**Igkv6-15 (Immunoglobulin kappa variable 6-15) in Mus musculus**

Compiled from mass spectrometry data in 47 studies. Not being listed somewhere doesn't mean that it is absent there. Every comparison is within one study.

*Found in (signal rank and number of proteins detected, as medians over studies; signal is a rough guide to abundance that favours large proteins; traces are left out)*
- bloodstream-form parasites (Trypanosoma brucei brucei with Mus musculus)  #130 of 5300 (1 study)
- blood plasma  #110 of 440 (7 studies, 91 to 270)
- blood serum  #170 of 660 (2 studies, 160 to 180)
- efferent mesenteric lymph  #130 of 350 (1 study)
- afferent mesenteric lymph  #140 of 330 (1 study)
- blood plasma (Mus musculus with Candida albicans)  #160 of 450 (1 study)
- feces  #95 of 140 (1 study)
- cerebrospinal fluid  #730 of 1900 (3 studies, 710 to 990)
- spleen  #1700 of 8300 (3 studies, 1500 to 4500)
- cecal submucosal edema  #900 of 2100 (1 study)
- intestine  #1800 of 7800 (2 studies, 1200 to 2300)
- synovial fluid  #990 of 2000 (1 study)
- intestinal crypts  #1500 of 4100 (1 study)
- kidney  #2100 of 7400 (6 studies, 970 to 6700)
- splenic red pulp macrophages  #2200 of 6400 (1 study)
- kidney glomerulus  #2700 of 8800 (1 study)
- lung  #2800 of 8400 (3 studies, 1700 to 3000)
- heart  #2300 of 5900 (7 studies, 1600 to 4000)
- skeletal muscle  #2300 of 5600 (2 studies, 1800 to 2800)
- intestinal epithelial cells  #2700 of 7300 (1 study)
- small intestine epithelium  #2300 of 4900 (1 study)
- thoracic aorta  #3000 of 7900 (1 study)
- stomach  #3000 of 8000 (2 studies, 2600 to 3500)
- liver sinusoidal endothelial cells  #2800 of 6500 (1 study)
- glomerulus  #3300 of 7400 (2 studies, 3100 to 3500)
- colon  #2400 of 3400 (3 studies, 2100 to 3600)
- embryo  #3500 of 5700 (1 study)
- cardiomyocytes  #3700 of 5500 (1 study)
- liver  #4600 of 7800 (5 studies, 3100 to 6700)
- adipose tissue  #4400 of 6500 (1 study)
- pancreas  #5200 of 7900 (1 study)

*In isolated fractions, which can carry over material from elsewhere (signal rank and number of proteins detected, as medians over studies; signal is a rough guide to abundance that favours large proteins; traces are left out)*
- blood serum, VLDL  #150 of 960 (1 study)
- blood serum, HDL  #150 of 610 (1 study)

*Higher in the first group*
- 12 days after Trypanosoma brucei brucei infection vs before infection, in control Black mice, in blood plasma of C57BL/6 (Black) mice: 13× (n=3)
- 12 days after Trypanosoma brucei brucei infection vs before infection, in haptoglobin-knockout mice, in blood plasma of haptoglobin-knockout mice: 11× (n=3)
- bleomycin-induced fibrosis at day 28 vs healthy day 0, in lung tissue of mice: 2.6× (n=4)
- cerulein-induced acute pancreatitis vs sham, in pancreas of mice: 3.7× (n=6)
- 4 weeks vs 1 week of age, in spleen of C57BL/6J mice: 3.3× (n=10)

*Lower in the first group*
- pexidartinib (PLX3397) microglia depletion vs untreated control, in cerebrospinal fluid of 3-month-old C57BL/6J mice: 2.6× (n=9)
- 4 weeks vs 1 week of age, in kidney of C57BL/6J mice: 1.7× (n=10)
- CGI-58 ASO vs control ASO, both on CDAHFD, in liver of mice fed a choline-deficient, L-amino acid-defined, high-fat diet: 1.8× (n=6)

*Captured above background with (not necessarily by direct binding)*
- anti-TPR IP vs control rabbit serum IP, in immunoprecipitates from wild-type E16.5 foetal testes of mice: 2.8× (n=3)